Title: Proteins in ENRICH-iST-enriched blood plasma of Zucker diabetic fatty rats (1 to 286 of 5449)

Blood plasma from Zucker diabetic fatty (ZDF) rats was processed with ENRICH-iST before data-independent acquisition mass spectrometry. ZDF rats carry a leptin receptor defect, become obese and develop type 2 diabetes. ENRICH-iST uses a physicochemical enrichment step that reduces the dominance of the most abundant plasma proteins, so that less abundant proteins can be detected.

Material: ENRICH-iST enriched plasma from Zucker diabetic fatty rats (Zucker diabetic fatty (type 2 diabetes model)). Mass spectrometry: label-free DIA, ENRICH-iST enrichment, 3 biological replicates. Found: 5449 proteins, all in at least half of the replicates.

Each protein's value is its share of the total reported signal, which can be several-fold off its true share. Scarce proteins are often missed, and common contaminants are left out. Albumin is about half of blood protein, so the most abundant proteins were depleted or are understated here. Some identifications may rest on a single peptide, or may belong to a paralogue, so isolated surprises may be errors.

Rank,Gene,Accession,Description,Amount (ppm)
1,Itih4,Q5EBC0,Inter-alpha-trypsin inhibitor heavy chain 4,41000
2,Plg,Q01177,Plasminogen,39000
3,Gpx3,P23764,Glutathione peroxidase 3,38000
4,Apoe,P02650,Apolipoprotein E,35000
5,C9,Q62930,Complement component C9,33000
6,Hpx,P20059,Hemopexin,31000
7,Alb,P02770,Albumin,29000
8,Fga,P06399,Fibrinogen alpha chain,28000
9,Apoa4,P02651,Apolipoprotein A-IV,28000
10,Apoc2,G3V8D4,Apolipoprotein C-II,24000
11,Serpinf1,A0A8J8XL70,Serpin family F member 1,20000
12,Serpina3n,P09006,Serine protease inhibitor A3N,18000
13,Apoa1,P04639,Apolipoprotein A-I,18000
14,Apoh,P26644,Beta-2-glycoprotein 1,16000
15,Tf,P12346,Serotransferrin,14000
16,C3,P01026,Complement C3,14000
17,Gsn,Q68FP1,Gelsolin,14000
18,Hrg,Q99PS8,Histidine-rich glycoprotein,12000
19,Serpina4,Q5M8C3,Serpin family A member 4,12000
20,Gapdh,P04797,Glyceraldehyde-3-phosphate dehydrogenase,11000
21,Serpina1,P17475,Alpha-1-antiproteinase,11000
22,Ahsg,P24090,Alpha-2-HS-glycoprotein,11000
23,Igh-1a,P20761,Ig gamma-2B chain C region,11000
24,A1m,Q63041,Alpha-1-macroglobulin,10000
25,Thbs1,A0A0G2JV24,Thrombospondin 1,10000
26,A1i3,P14046,Alpha-1-inhibitor 3,9700
27,Fgb,P14480,Fibrinogen beta chain,7700
28,Ttr,P02767,Transthyretin,7300
29,Rbp4,P04916,Retinol-binding protein 4,7200
30,Igg-2a,P20760,Ig gamma-2A chain C region,5100
31,AABR07021573.2,A0A8I5Y704,"Similar to Actin, cytoplasmic 2 (Gamma-actin)",5100
32,Azgp1,Q63678,Zinc-alpha-2-glycoprotein,4900
33,Serpinc1,Q5M7T5,Antithrombin-III,4700
34,Cpb2,Q9EQV9,Carboxypeptidase B2,4500
35,Cfi,Q9WUW3,Complement factor I,4400
36,Kng1,P08934,Kininogen-1,4300
37,Clu,P05371,Clusterin,4300
38,Flna,A0A8I5ZV49,Filamin A,4000
39,Myh9,Q62812,Myosin-9,3800
40,Tln1,G3V852,Talin 1,3800
41,Serping1,Q6P734,Plasma protease C1 inhibitor,3700
42,Serpinf2,A0A8I6AQI7,Serpin family F member 2,3600
43,F2,P18292,Prothrombin,3500
44,Myl6,Q64119,Myosin light polypeptide 6,3500
45,Cp,P13635,Ceruloplasmin,3400
46,ENSRNOG00000064589,A0A8I6A4U0,Ig-like domain-containing protein,3300
47,Vtn,Q7TQ11,Aa1018,3200
48,Tuba4a,Q5XIF6,Tubulin alpha-4A chain,3100
49,Mug1,Q03626,Murinoglobulin-1,2800
50,Tagln2,Q5XFX0,Transgelin-2,2700
51,Afm,P36953,Afamin,2700
52,Fetub,Q9QX79,Fetuin-B,2700
53,Itga2b,A0A8I6GGN2,Integrin subunit alpha 2b,2600
54,Fgg,P02680,Fibrinogen gamma chain,2500
55,Atp5f1b,P10719,"ATP synthase F(1) complex catalytic subunit beta, mitochondrial",2500
56,Map1,P01048,T-kininogen 1,2400
57,B2m,P07151,Beta-2-microglobulin,2400
58,Itgb3,Q8R2H2,Integrin beta-3,2300
59,Slc2a3,Q07647,"Solute carrier family 2, facilitated glucose transporter member 3",2200
60,Tubb4b,Q6P9T8,Tubulin beta-4B chain,2200
61,F12,D3ZTE0,Coagulation factor XII,2100
62,Pf4,P06765,Platelet factor 4,2100
63,Treml1,D3ZYT6,Triggering receptor expressed on myeloid cells-like 1,2100
64,Kif2a,Q9WV63,Kinesin-like protein KIF2A,2000
65,Tpm4,P09495,Tropomyosin alpha-4 chain,2000
66,C4,P08649,Complement C4,1900
67,Apcs,P23680,Serum amyloid P-component,1900
68,Gp1ba,D3ZQU7,Glycoprotein Ib platelet subunit alpha,1900
69,Rlc-a,P13832,Myosin regulatory light chain RLC-A,1800
70,Pdlim1,P52944,PDZ and LIM domain protein 1,1800
71,Tmsb4x,P62329,Thymosin beta-4,1600
72,Gc,P04276,Vitamin D-binding protein,1600
73,Vcl,P85972,Vinculin,1600
74,Fn1,P04937,Fibronectin,1600
75,Klkb1,P14272,Plasma kallikrein,1600
76,Rac1,Q6RUV5,Ras-related C3 botulinum toxin substrate 1,1600
77,Plek,Q4KM33,Pleckstrin,1500
78,Crp,P48199,C-reactive protein,1500
79,Itih3,Q63416,Inter-alpha-trypsin inhibitor heavy chain H3,1500
80,S100a4,P05942,Protein S100-A4,1500
81,Man1a1,A0A0G2JW29,"alpha-1,2-Mannosidase",1400
82,Serpind1,Q64268,Heparin cofactor 2,1400
83,Rab11b,O35509,Ras-related protein Rab-11B,1400
84,Cfl1,P45592,Cofilin-1,1400
85,Loxl1,Q5FWS5,Lysyl oxidase homolog,1300
86,Hp,P06866,Haptoglobin,1300
87,Serpina3l,P05544,Serine protease inhibitor A3L,1200
88,Cd9,P40241,CD9 antigen,1200
89,Hspa5,P06761,Endoplasmic reticulum chaperone BiP,1200
90,Tubb5,P69897,Tubulin beta-5 chain,1200
91,P20762,P20762,Ig gamma-2C chain C region,1200
92,Pdia3,P11598,Protein disulfide-isomerase A3,1200
93,Cavin2,Q66H98,Caveolae-associated protein 2,1200
94,Eif5a,Q3T1J1,Eukaryotic translation initiation factor 5A-1,1200
95,Cald1,Q62736,Non-muscle caldesmon,1100
96,Skap2,Q920G0,Src kinase-associated phosphoprotein 2,1100
97,Timp3,P48032,Metalloproteinase inhibitor 3,1100
98,Ecm1,Q62894,Extracellular matrix protein 1,1100
99,Pfn1,P62963,Profilin-1,1100
100,Cnn2,D3ZRX9,Calponin,1100
101,Agt,P01015,Angiotensinogen,1100
102,AC098459.1,A0A8I6ASS6,L-lactate dehydrogenase,1100
103,Apom,P14630,Apolipoprotein M,1000
104,Rap1b,Q62636,Ras-related protein Rap-1b,1000
105,Pdia6,Q63081,Protein disulfide-isomerase A6,1000
106,Tpm3,Q63610,Tropomyosin alpha-3 chain,1000
107,F5,A0A0G2K3W2,Coagulation factor V,1000
108,Ambp,Q64240,Protein AMBP,1000
109,Hgfac,F7ELL4,HGF activator,990
110,Tubb2a,P85108,Tubulin beta-2A chain,980
111,C2,A0A8J8YKQ8,Complement C2,980
112,Bin2,Q68FR2,Bridging integrator 2,950
113,C6,Q811M5,Complement component C6,930
114,Tubb1,M0R8B6,Tubulin beta chain,920
115,Serpina3k,P05545,Serine protease inhibitor A3K,920
116,Vwf,Q62935,von Willebrand factor,900
117,Pdlim7,Q9Z1Z9,PDZ and LIM domain protein 7,900
118,LOC679594,A0A8I6A1Y5,Similar to polyubiquitin,890
119,Eno1,P04764,Alpha-enolase,890
120,Stom,A0A8I5ZV26,Stomatin,880
121,Ywhae,P62260,14-3-3 protein epsilon,880
122,Hspe1,P26772,"10 kDa heat shock protein, mitochondrial",870
123,Mpig6b,Q6MG59,Megakaryocyte and platelet inhibitory receptor G6b,870
124,Inhca,A0A8I6AEF9,Similar to RIKEN cDNA 1300017J02,860
125,Flnc,D3ZHA0,Filamin-C,860
126,Itih1,F7EYX4,"Inter-alpha trypsin inhibitor, heavy chain 1",850
127,Tuba1c,Q6AYZ1,Tubulin alpha-1C chain,850
128,Mmrn1,D4A3E0,Multimerin 1,840
129,Itih2,A0A8I5ZVC4,Inter-alpha-trypsin inhibitor heavy chain 2,840
130,Canx,P35565,Calnexin,810
131,Arhgdia,Q5XI73,Rho GDP-dissociation inhibitor 1,800
132,Mapre2,Q3B8Q0,Microtubule-associated protein RP/EB family member 2,790
133,Lasp1,Q99MZ8,LIM and SH3 domain protein 1,780
134,Csrp1,P47875,Cysteine and glycine-rich protein 1,770
135,ENSRNOG00000068381,A0A8I6A7L1,Ig-like domain-containing protein,760
136,Cpn2,F1LQT4,Carboxypeptidase N subunit 2,750
137,P16391,P16391,"RT1 class I histocompatibility antigen, AA alpha chain",750
138,Mug2,Q6IE52,Murinoglobulin-2,750
139,Capns1,Q64537,Calpain small subunit 1,740
140,Tmod1,P70567,Tropomodulin-1,730
141,F10,Q63207,Coagulation factor X,730
142,F11,A0A0G2K4I9,Coagulation factor XI,720
143,Lcp2,A0A8J8YIH6,Lymphocyte cytosolic protein 2,710
144,Fcer1g,P20411,High affinity immunoglobulin epsilon receptor subunit gamma,700
145,C8a,D3ZWD6,Complement C8 alpha chain,700
146,Rab27b,Q99P74,Ras-related protein Rab-27B,700
147,Apon,Q5M890,Apolipoprotein N,690
148,Slc25a4,Q05962,ADP/ATP translocase 1,660
149,Gpld1,Q8R2H5,Phosphatidylinositol-glycan-specific phospholipase D,660
150,Fermt3,B2GVB9,FERM domain containing kindlin 3,660
151,F9,P16296,Coagulation factor IX,650
152,Cttn,Q66HL2,Src substrate cortactin,640
153,Cfhr1,F7ESI5,Complement factor H-related 1,620
154,Apoc1,P19939,Apolipoprotein C-I,600
155,Ppib,P24368,Peptidyl-prolyl cis-trans isomerase B,590
156,Mst1,F7FMS0,Macrophage stimulating 1,590
157,Ldha,P04642,L-lactate dehydrogenase A chain,590
158,Col1a1,P02454,Collagen alpha-1(I) chain,590
159,Ces1c,P10959,Carboxylesterase 1C,580
160,Hspa8,P63018,Heat shock cognate 71 kDa protein,580
161,Cox5b,P12075,"Cytochrome c oxidase subunit 5B, mitochondrial",570
162,Hbb,P02091,Hemoglobin subunit beta-1,570
163,Pcbp1,A0A8I6AH91,Poly(rC) binding protein 1,570
164,Pgk1,P16617,Phosphoglycerate kinase 1,570
165,Dstn,Q7M0E3,Destrin,570
166,Dnm2,P39052,Dynamin-2,560
167,Fyb1,D3ZIE4,FYN-binding protein 1,550
168,Rasgrp2,P0C643,RAS guanyl-releasing protein 2,550
169,Gp5,O08770,Platelet glycoprotein V,550
170,Oaf,Q6AYE5,Out at first protein homolog,540
171,Zyx,D4A7U1,Zyxin,540
172,Prdx1,Q63716,Peroxiredoxin-1,530
173,Igfbp5,P24594,Insulin-like growth factor-binding protein 5,530
174,Mt-atp8,P11608,ATP synthase F(0) complex subunit 8,530
175,Cpq,Q6IRK9,Carboxypeptidase Q,520
176,Rsu1,D4A8F2,Ras suppressor protein 1,520
177,Vasp,F7EWC1,Vasodilator-stimulated phosphoprotein,520
178,Apoa2,P04638,Apolipoprotein A-II,520
179,Atp5f1d,P35434,"ATP synthase F(1) complex subunit delta, mitochondrial",520
180,Hspd1,P63039,"60 kDa heat shock protein, mitochondrial",520
181,Ube2v2,Q7M767,Ubiquitin-conjugating enzyme E2 variant 2,510
182,AABR07060872.1,F1LTN6,Ig-like domain-containing protein,510
183,Serpina3m,Q63556,Serine protease inhibitor A3M,490
184,Atp5f1a,P15999,"ATP synthase F(1) complex subunit alpha, mitochondrial",490
185,Apob,Q7TMA5,Apolipoprotein B-100,490
186,Cap1,Q08163,Adenylyl cyclase-associated protein 1,490
187,Ndufa4,B2RZD6,"NDUFA4, mitochondrial complex associated",480
188,Itgav,F1LZX9,Integrin subunit alpha V,480
189,Myl9,Q64122,Myosin regulatory light polypeptide 9,480
190,ENSRNOG00000068499,A0A8I6AAM9,Ig-like domain-containing protein,480
191,Cd226,D3ZS97,CD226 molecule,470
192,Apoc3,P06759,Apolipoprotein C-III,470
193,Ywhaz,P63102,14-3-3 protein zeta/delta,470
194,Cpn1,Q9EQV8,Carboxypeptidase N catalytic chain,470
195,Lnpk,A0A8I6AVM8,Endoplasmic reticulum junction formation protein lunapark,460
196,Hspa2,P14659,Heat shock-related 70 kDa protein 2,460
197,Atp2a3,P18596,Sarcoplasmic/endoplasmic reticulum calcium ATPase 3,450
198,Cox5a,P11240,"Cytochrome c oxidase subunit 5A, mitochondrial",450
199,ENSRNOG00000063672,A0A8I5ZLW9,Ig-like domain-containing protein,440
200,C8b,P55314,Complement component C8 beta chain,440
201,Itgb1,P49134,Integrin beta-1,440
202,Serpinb10,Q8K3K4,Serpin B10,440
203,Stim1,P84903,Stromal interaction molecule 1,440
204,Cfh,G3V9R2,Complement factor H,440
205,Ywhah,P68511,14-3-3 protein eta,430
206,Prkca,P05696,Protein kinase C alpha type,430
207,Cst3,P14841,Cystatin-C,430
208,Sytl4,Q8VHQ7,Synaptotagmin-like protein 4,430
209,Evi2b,D3ZM19,Ecotropic viral integration site 2B,420
210,Apoc4,P55797,Apolipoprotein C-IV,420
211,Atp5me,P29419,"ATP synthase F(0) complex subunit e, mitochondrial",420
212,Tgfb1,P17246,Transforming growth factor beta-1 proprotein,420
213,Pkm,P11980,Pyruvate kinase PKM,420
214,ENSRNOG00000069088,A0A8I6ACW2,Ig-like domain-containing protein,420
215,Capn1,P97571,Calpain-1 catalytic subunit,410
216,Slc25a5,Q09073,ADP/ATP translocase 2,410
217,Mapre1,Q66HR2,Microtubule-associated protein RP/EB family member 1,410
218,Calm1/Calm2/Calm3,P0DP29,Calmodulin-1,410
219,Cpamd8,A0A8I6AG69,"C3 and PZP-like, alpha-2-macroglobulin domain containing 8",410
220,Tmod3,Q6AXW2,Tropomodulin 3,400
221,Smpdl3b,Q4V7D9,Acid sphingomyelinase-like phosphodiesterase,400
222,Arhgdib,Q5M860,Rho GDP dissociation inhibitor beta,400
223,Lum,P51886,Lumican,390
224,Cd48,P10252,CD48 antigen,390
225,Prg4,A0A8I6A1N7,Proteoglycan 4,390
226,Bcap31,A0A0G2JXK2,B-cell receptor-associated protein,390
227,Rab1A,Q6NYB7,Ras-related protein Rab-1A,380
228,Clec3b,D3ZUU6,"C-type lectin domain family 3, member B",380
229,Ppp1ca,P62138,Serine/threonine-protein phosphatase PP1-alpha catalytic subunit,380
230,Hpse,Q71RP1,Heparanase,380
231,Ppif,P29117,"Peptidyl-prolyl cis-trans isomerase F, mitochondrial",380
232,Clic4,Q9Z0W7,Chloride intracellular channel protein 4,380
233,Itgax,A0A8I5ZWP3,Integrin subunit alpha X,380
234,Lbp,Q63313,Lipopolysaccharide-binding protein,380
235,Lgalsl,B4F7A3,Galectin-like,380
236,Coro1a,Q91ZN1,Coronin-1A,380
237,Pla2g2a,P14423,"Phospholipase A2, membrane associated",380
238,ENSRNOG00000066892,F1M0U4,Ig-like domain-containing protein,380
239,Rtn4,Q9JK11,Reticulon-4,380
240,Src,Q9WUD9,Proto-oncogene tyrosine-protein kinase Src,380
241,Clic1,Q6MG61,Chloride intracellular channel protein 1,370
242,Myh10,Q9JLT0,Myosin-10,370
243,C5,P08650,Complement C5,370
244,Cmpk1,Q4KM73,UMP-CMP kinase,370
245,Serpina6,P31211,Corticosteroid-binding globulin,370
246,Ptpn11,P41499,Tyrosine-protein phosphatase non-receptor type 11,370
247,Efhd2,Q4FZY0,EF-hand domain-containing protein D2,360
248,Cox4i1,P10888,"Cytochrome c oxidase subunit 4 isoform 1, mitochondrial",360
249,Mdh2,P04636,"Malate dehydrogenase, mitochondrial",360
250,Capza2,Q3T1K5,F-actin-capping protein subunit alpha-2,360
251,Gdi2,P50399,Rab GDP dissociation inhibitor beta,360
252,Igfbp3,P15473,Insulin-like growth factor-binding protein 3,360
253,Fgl2,G3V7P2,Fibrinogen-like 2,350
254,Cox6c2,P11951,Cytochrome c oxidase subunit 6C-2,350
255,Nherf1,Q9JJ19,Na(+)/H(+) exchange regulatory cofactor NHE-RF1,350
256,Vapa,Q9Z270,Vesicle-associated membrane protein-associated protein A,350
257,ENSRNOG00000066904,A0A8I5Y735,Immunoglobulin V-set domain-containing protein,340
258,Lyn,Q07014,Tyrosine-protein kinase Lyn,340
259,Mtmr12,Q5FVM6,Myotubularin-related protein 12,340
260,Ltbp1,Q00918,Latent-transforming growth factor beta-binding protein 1,340
261,Myh14,F1LNF0,Myosin heavy chain 14,340
262,Rab7a,P09527,Ras-related protein Rab-7a,340
263,Ube2n,Q9EQX9,Ubiquitin-conjugating enzyme E2 N,340
264,P20759,P20759,Ig gamma-1 chain C region,330
265,Scamp5,Q9JKE3,Secretory carrier-associated membrane protein 5,330
266,Mbl2,P08661,Mannose-binding protein C,330
267,Ppp1cc,P63088,Serine/threonine-protein phosphatase PP1-gamma catalytic subunit,330
268,Cfhr2,A0A8I6ATZ0,Complement factor H-related 2,330
269,Ptprj,A0A8I6GK94,protein-tyrosine-phosphatase,330
270,Arl6ip5,Q9ES40,PRA1 family protein 3,330
271,Ptgs1,Q63921,Prostaglandin G/H synthase 1,330
272,Hba1,P01946,Hemoglobin subunit alpha-1/2,330
273,ENSRNOG00000065952,A0A8I6ALW9,Ig-like domain-containing protein,320
274,Anxa7,Q6IRJ7,Annexin,320
275,Gnb4,O35353,Guanine nucleotide-binding protein subunit beta-4,320
276,Tuba8,Q6AY56,Tubulin alpha-8 chain,320
277,Ilk,Q99J82,Scaffold protein ILK,320
278,Slc14a1,P97689,Urea transporter 1,320
279,Calr,P18418,Calreticulin,320
280,Ptpn6,P81718,Tyrosine-protein phosphatase non-receptor type 6,320
281,Hk1,P05708,Hexokinase-1,320
282,Wdr1,Q5RKI0,WD repeat-containing protein 1,320
283,Rap2b,P61227,Ras-related protein Rap-2b,320
284,Proc,P31394,Vitamin K-dependent protein C,310
285,Septin2,Q91Y81,Septin-2,310
286,Arpc4,B2RZ72,Actin-related protein 2/3 complex subunit 4,310

Classic plasma proteins and apolipoproteins dominate, including inter-alpha-trypsin inhibitor heavy chain 4, plasminogen, glutathione peroxidase 3 and apolipoproteins E, A-IV, C-II and A-I. Thrombospondin 1, filamin A, myosin-9 and talin 1 indicate platelet-derived material.